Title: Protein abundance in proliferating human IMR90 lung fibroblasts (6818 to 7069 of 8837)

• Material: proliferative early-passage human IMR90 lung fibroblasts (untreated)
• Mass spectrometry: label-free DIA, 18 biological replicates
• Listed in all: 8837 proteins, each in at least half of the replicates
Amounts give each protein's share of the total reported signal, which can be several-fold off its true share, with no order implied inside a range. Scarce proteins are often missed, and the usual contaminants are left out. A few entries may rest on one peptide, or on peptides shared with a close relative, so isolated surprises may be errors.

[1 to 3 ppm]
• ABRACL Costars family protein ABRACL
• ACAD10 Acyl-CoA dehydrogenase family member 10
• ACTG2 Actin, gamma-enteric smooth muscle
• ADAL
• ALDH3B1 Aldehyde dehydrogenase family 3 member B1
• ALDH5A1 Succinate-semialdehyde dehydrogenase, mitochondrial
• AMMECR1 Nuclear protein AMMECR1
• AMOTL1 Angiomotin-like protein 1
• ANKRD11 Ankyrin repeat domain-containing protein 11
• ANKRD27 Ankyrin repeat domain-containing protein 27
• AOX1 Aldehyde oxidase
• ARHGAP24 Rho GTPase-activating protein 24
• ARMC5 Armadillo repeat-containing protein 5
• ARRDC3 Arrestin domain-containing protein 3
• ARV1 Protein ARV1
• ASXL1 Polycomb group protein ASXL1
• ATG14 Beclin 1-associated autophagy-related key regulator
• BBS7 BBSome complex member BBS7
• BEND3 BEN domain-containing protein 3
• BLZF1 Golgin-45
• BMT2
• BOLA1 BolA-like protein 1
• BSCL2 Seipin
• BTBD10 BTB/POZ domain-containing protein 10
• C2CD3 C2 domain-containing protein 3
• CARD10 Caspase recruitment domain-containing protein 10
• CCDC14 Coiled-coil domain-containing protein 14
• CCDC71 Coiled-coil domain-containing protein 71
• CCP110 Centriolar coiled-coil protein of 110 kDa
• CDIP1 Cell death-inducing p53-target protein 1
• CDK13 Cyclin-dependent kinase 13
• CDKN3 Cyclin-dependent kinase inhibitor 3
• CDR2 Cerebellar degeneration-related protein 2
• CDT1 DNA replication factor Cdt1
• CENPL Centromere protein L
• CEP120 Centrosomal protein of 120 kDa
• CEP164 Centrosomal protein of 164 kDa
• CEP350 Centrosome-associated protein 350
• CHKB Choline/ethanolamine kinase
• CHST12 Carbohydrate sulfotransferase 12
• CIBAR1 CBY1-interacting BAR domain-containing protein 1
• CLASRP CLK4-associating serine/arginine rich protein
• CLDN1 Claudin-1
• CLIP4 CAP-Gly domain-containing linker protein 4
• CLK3 Dual specificity protein kinase CLK3
• CLTCL1 Clathrin heavy chain 2
• CNOT6L CCR4-NOT transcription complex subunit 6-like
• CNOT8 CCR4-NOT transcription complex subunit 8
• COQ3 Ubiquinone biosynthesis O-methyltransferase, mitochondrial
• COQ8A Atypical kinase COQ8A, mitochondrial
• CPEB2 Cytoplasmic polyadenylation element-binding protein 2
• CRBN Protein cereblon
• CRCP DNA-directed RNA polymerase III subunit RPC9
• CTDSP2 Carboxy-terminal domain RNA polymerase II polypeptide A small phosphatase 2
• CUEDC1 CUE domain-containing protein 1
• CXXC1 CXXC-type zinc finger protein 1
• CYP2S1 Cytochrome P450 2S1
• DCAF11 DDB1- and CUL4-associated factor 11
• DDA1 DET1- and DDB1-associated protein 1
• DGKE Diacylglycerol kinase epsilon
• DMWD Dystrophia myotonica WD repeat-containing protein
• DUS1L tRNA-dihydrouridine(16/17) synthase [NAD(P)(+)]-like
• DUSP11 RNA/RNP complex-1-interacting phosphatase
• DZIP3 E3 ubiquitin-protein ligase DZIP3
• E2F3 Transcription factor E2F3
• EDRF1 Erythroid differentiation-related factor 1
• EGR1 Early growth response protein 1
• ENGASE Cytosolic endo-beta-N-acetylglucosaminidase
• EPHX4 Epoxide hydrolase 4
• FAM98C Protein FAM98C
• FASTK Fas-activated serine/threonine kinase
• FASTKD1 FAST kinase domain-containing protein 1, mitochondrial
• FBRSL1 Fibrosin-1-like protein
• FBXL15 F-box/LRR-repeat protein 15
• FBXO45 F-box/SPRY domain-containing protein 1
• FGF5 Fibroblast growth factor 5
• FICD Protein adenylyltransferase FICD
• FIGNL1 Fidgetin-like protein 1
• FKTN Ribitol-5-phosphate transferase FKTN
• FLI1 Friend leukemia integration 1 transcription factor
• FLYWCH1 FLYWCH-type zinc finger-containing protein 1
• FOXRED2 FAD-dependent oxidoreductase domain-containing protein 2
• FRY Protein furry homolog
• FUCA1 Tissue alpha-L-fucosidase
• GALC Galactocerebrosidase
• GDAP1 Ganglioside-induced differentiation-associated protein 1
• GEMIN2 Gem-associated protein 2
• GNPTG N-acetylglucosamine-1-phosphotransferase subunit gamma
• GPRIN1 G protein-regulated inducer of neurite outgrowth 1
• GRB10 Growth factor receptor-bound protein 10
• HACD4 Very-long-chain (3R)-3-hydroxyacyl-CoA dehydratase 4
• HDAC5 Histone deacetylase 5
• HRH1 Histamine H1 receptor
• HUS1 Checkpoint protein HUS1
• ID3 DNA-binding protein inhibitor ID-3
• IFT52 Intraflagellar transport protein 52 homolog
• IFT57 Intraflagellar transport protein 57 homolog
• IFT81 Intraflagellar transport protein 81 homolog
• IL10RB Interleukin-10 receptor subunit beta
• INPP4B Inositol polyphosphate 4-phosphatase type II
• INPP5B Type II inositol 1,4,5-trisphosphate 5-phosphatase
• INTS15 Integrator complex subunit 15
• ISCA1 Iron-sulfur cluster assembly 1 homolog, mitochondrial
• ITGB1BP1 Integrin beta-1-binding protein 1
• JAG1 Protein jagged-1
• JARID2 Protein Jumonji
• KIAA1217 Sickle tail protein homolog
• KLHL20 Kelch-like protein 20
• KLHL25 Kelch-like protein 25
• KLHL26 Kelch-like protein 26
• KLHL5 Kelch-like protein 5
• KMT2D Histone-lysine N-methyltransferase 2D
• LHPP Phospholysine phosphohistidine inorganic pyrophosphate phosphatase
• LMBR1 Limb region 1 protein homolog
• LMF1 Lipase maturation factor 1
• LRRC32 Transforming growth factor beta activator LRRC32
• LYN Tyrosine-protein kinase Lyn
• MAD2L2 Mitotic spindle assembly checkpoint protein MAD2B
• MAP3K1 Mitogen-activated protein kinase kinase kinase 1
• MAPK13 Mitogen-activated protein kinase 13
• MARCHF3 E3 ubiquitin-protein ligase MARCHF3
• MBIP MAP3K12-binding inhibitory protein 1
• MED13 Mediator of RNA polymerase II transcription subunit 13
• MED13L Mediator of RNA polymerase II transcription subunit 13-like
• METTL15 12S rRNA N(4)-cytidine methyltransferase METTL15
• MFSD8 Major facilitator superfamily domain-containing protein 8
• MGARP Protein MGARP
• MIER2 Mesoderm induction early response protein 2
• MTHFR Methylenetetrahydrofolate reductase (NADPH)
• NDUFAF5 Arginine-hydroxylase NDUFAF5, mitochondrial
• NEK4 Serine/threonine-protein kinase Nek4
• NFRKB Nuclear factor related to kappa-B-binding protein
• NIPA2 Magnesium transporter NIPA2
• NIPAL3 NIPA-like protein 3
• NOL3 Nucleolar protein 3
• NPDC1 Neural proliferation differentiation and control protein 1
• OBI1 ORC ubiquitin ligase 1
• ODC1 Ornithine decarboxylase
• OTUD5 OTU domain-containing protein 5
• PACS2 Phosphofurin acidic cluster sorting protein 2
• PANK3 Pantothenate kinase 3
• PARL Presenilin-associated rhomboid-like protein, mitochondrial
• PCBP4 Poly(rC)-binding protein 4
• PCGF6 Polycomb group RING finger protein 6
• PCMTD1 Protein-L-isoaspartate O-methyltransferase domain-containing protein 1
• PDGFC Platelet-derived growth factor C
• PEX10 Peroxisome biogenesis factor 10
• PHKA1 Phosphorylase b kinase regulatory subunit alpha, skeletal muscle isoform
• PIAS4 E3 SUMO-protein ligase PIAS4
• PIK3CD Phosphatidylinositol 4,5-bisphosphate 3-kinase catalytic subunit delta isoform
• PINX1 PIN2/TERF1-interacting telomerase inhibitor 1
• PKLR Pyruvate kinase PKLR
• PLCXD1 PI-PLC X domain-containing protein 1
• PLEKHA3 Pleckstrin homology domain-containing family A member 3
• PLEKHJ1 Pleckstrin homology domain-containing family J member 1
• POC1A POC1 centriolar protein homolog A
• POLI DNA polymerase iota
• POLR3GL DNA-directed RNA polymerase III subunit RPC7-like
• POP5 Ribonuclease P/MRP protein subunit POP5
• POT1 Protection of telomeres protein 1
• PRADC1 Protease-associated domain-containing protein 1
• PRKRIP1 PRKR-interacting protein 1
• RAB7B Ras-related protein Rab-7b
• RAD51C DNA repair protein RAD51 homolog 3
• RANBP10 Ran-binding protein 10
• RASSF8 Ras association domain-containing protein 8
• RCHY1 RING finger and CHY zinc finger domain-containing protein 1
• RELT Tumor necrosis factor receptor superfamily member 19L
• RMI1 RecQ-mediated genome instability protein 1
• RNF115 E3 ubiquitin-protein ligase RNF115
• RNF135 E3 ubiquitin-protein ligase RNF135
• RNF168 E3 ubiquitin-protein ligase RNF168
• RNF187 E3 ubiquitin-protein ligase RNF187
• RNF24 RING finger protein 24
• RNF5 E3 ubiquitin-protein ligase RNF5
• RTKN Rhotekin
• SAV1 Protein salvador homolog 1
• SCAP Sterol regulatory element-binding protein cleavage-activating protein
• SCD5 Stearoyl-CoA desaturase 5
• SCGB1D2 Secretoglobin family 1D member 2
• SELENOK Selenoprotein K
• SENP3 Sentrin-specific protease 3
• SFXN5 Sideroflexin-5
• SH3BGRL2 SH3 domain-binding glutamic acid-rich-like protein 2
• SIK2 Serine/threonine-protein kinase SIK2
• SIRT5 NAD-dependent protein deacylase sirtuin-5, mitochondrial
• SIX4 Homeobox protein SIX4
• SLBP Histone RNA hairpin-binding protein
• SLC25A15 Mitochondrial ornithine transporter 1
• SLC29A3 Equilibrative nucleoside transporter 3
• SLC35B4 Nucleotide sugar transporter SLC35B4
• SLC38A10 Solute carrier family 38 member 10
• SMCR8 Guanine nucleotide exchange protein SMCR8
• SNCG Gamma-synuclein
• SOCS6 Suppressor of cytokine signaling 6
• SPARCL1 SPARC-like protein 1
• SSX2IP Afadin- and alpha-actinin-binding protein
• STK35 Serine/threonine-protein kinase 35
• STMN3 Stathmin-3
• SURF2 Surfeit locus protein 2
• TADA1 Transcriptional adapter 1
• TAF4 Transcription initiation factor TFIID subunit 4
• TARBP1 tRNA (guanosine(18)-2'-O)-methyltransferase TARBP1
• TBC1D1 TBC1 domain family member 1
• TBC1D20 TBC1 domain family member 20
• TEDC1 Tubulin epsilon and delta complex protein 1
• TGFBR1 TGF-beta receptor type-1
• TM2D3 TM2 domain-containing protein 3
• TMEM168 Transmembrane protein 168
• TMEM258 Dolichyl-diphosphooligosaccharide--protein glycosyltransferase subunit TMEM258
• TMEM38B Trimeric intracellular cation channel type B
• TNFRSF10A Tumor necrosis factor receptor superfamily member 10A
• TNIK TRAF2 and NCK-interacting protein kinase
• TNK2 Activated CDC42 kinase 1
• TOM1L1 TOM1-like protein 1
• TRAPPC14 Trafficking protein particle complex subunit 14
• TRIM37 E3 ubiquitin-protein ligase TRIM37
• TRIM46 Tripartite motif-containing protein 46
• TRIM47 E3 ubiquitin-protein ligase TRIM47
• TRMU Mitochondrial tRNA-specific 2-thiouridylase 1
• TSPAN10 Tetraspanin-10
• TSTD2 Thiosulfate sulfurtransferase/rhodanese-like domain-containing protein 2
• TTC19 Tetratricopeptide repeat protein 19, mitochondrial
• TTC3 E3 ubiquitin-protein ligase TTC3
• TTC31 Tetratricopeptide repeat protein 31
• TTC8 Tetratricopeptide repeat protein 8
• TUSC2 Tumor suppressor candidate 2
• TXNDC11 Thioredoxin domain-containing protein 11
• TYW1 S-adenosyl-L-methionine-dependent tRNA 4-demethylwyosine synthase TYW1
• UBE2E2 Ubiquitin-conjugating enzyme E2 E2
• UBE2E3 Ubiquitin-conjugating enzyme E2 E3
• ULK1 Serine/threonine-protein kinase ULK1
• UNK RING finger protein unkempt homolog
• UQCC3 Ubiquinol-cytochrome-c reductase complex assembly factor 3
• USP1 Ubiquitin carboxyl-terminal hydrolase 1
• USP6NL USP6 N-terminal-like protein
• UTP23 rRNA-processing protein UTP23 homolog
• VAMP2 Vesicle-associated membrane protein 2
• VEGFC Vascular endothelial growth factor C
• VPS37C Vacuolar protein sorting-associated protein 37C
• WEE1 Wee1-like protein kinase
• YOD1 Ubiquitin thioesterase OTU1
• ZBTB1 Zinc finger and BTB domain-containing protein 1
• ZCCHC9 Zinc finger CCHC domain-containing protein 9
• ZDHHC2 Palmitoyltransferase ZDHHC2
• ZFC3H1 Zinc finger C3H1 domain-containing protein
• ZFYVE26 Zinc finger FYVE domain-containing protein 26
• ZHX3 Zinc fingers and homeoboxes protein 3
• ZNF106 Zinc finger protein 106
• ZNF316 Zinc finger protein 316
• ZNF318 Zinc finger protein 318
• ZNF703 Zinc finger protein 703